**GRM5 (Metabotropic glutamate receptor 5), Homo sapiens**

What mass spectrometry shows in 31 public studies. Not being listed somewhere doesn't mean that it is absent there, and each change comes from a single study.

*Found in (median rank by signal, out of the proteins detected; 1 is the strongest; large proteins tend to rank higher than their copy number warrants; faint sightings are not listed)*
  prefrontal cortex	no. 1000 of 8500 (1 study)
  CA1 region of hippocampus	no. 870 of 5300 (1 study)
  perirhinal cortex	no. 940 of 4900 (1 study)
  white matter	no. 1400 of 6900 (1 study)
  hippocampal graft (Homo sapiens with Mus musculus)	no. 1600 of 7600 (1 study)
  hippocampus	no. 1200 of 4200 (3 studies, 820 to 1800)
  entorhinal cortex	no. 1400 of 4800 (1 study)
  premotor cortex	no. 1300 of 3700 (1 study)
  olfactory bulb	no. 1300 of 3300 (1 study)
  temporal cortex	no. 1800 of 4800 (2 studies, 1500 to 2000)
  iPSC-derived cortical neurons	no. 1800 of 4600 (1 study)
  cerebral cortex	no. 2200 of 5500 (4 studies, 1600 to 3200)
  cortical organoids	no. 2200 of 5500 (2 studies, 1200 to 3200)
  frontal cortex	no. 2500 of 5100 (2 studies, 1400 to 3600)
  brain	no. 2600 of 4700 (5 studies, 1700 to 3500)
  temporal lobe	no. 2500 of 3800 (1 study)
  substantia nigra	no. 3200 of 5000 (2 studies, 3100 to 3200)
  cerebral organoids	no. 4600 of 7800 (1 study)

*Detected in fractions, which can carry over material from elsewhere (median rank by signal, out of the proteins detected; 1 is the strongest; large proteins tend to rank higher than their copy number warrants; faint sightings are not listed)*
  angular gyrus, sarkosyl-insoluble fraction	no. 310 of 7500 (1 study)
  cerebral cortex, synaptoneurosomes	no. 700 of 5400 (1 study)
  brain, sarkosyl-insoluble fraction	no. 650 of 2500 (1 study)

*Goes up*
  cortical organoids (IDMA medium) vs undifferentiated iPSCs [10-week cortical organoids differentiated from human induced pluripotent stem cells vs human induced pluripotent stem cells (UCLiOO017-A-1 line)]: quantified only in IDMA organoid (n=3)
  cortical organoids (BrainPhys medium) vs undifferentiated iPSCs [10-week cortical organoids differentiated from human induced pluripotent stem cells vs human induced pluripotent stem cells (UCLiOO017-A-1 line)]: quantified only in BrainPhys organoid (n=3)
  14 days of differentiation (PBS) vs undifferentiated [human neural stem cells differentiated in culture for 14 days vs human neural stem cells in culture]: quantified only in PBS (n=3)
  day 90 vs day 60 [intact dorsal forebrain-enriched telencephalic organoids grown from human H9 embryonic stem cells]: 1.5-fold (n=3)

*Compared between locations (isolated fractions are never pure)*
  isolated cerebral vessels vs bulk cortical tissue [cortical brain tissue of healthy adult humans]: 7.6-fold lower (n=4)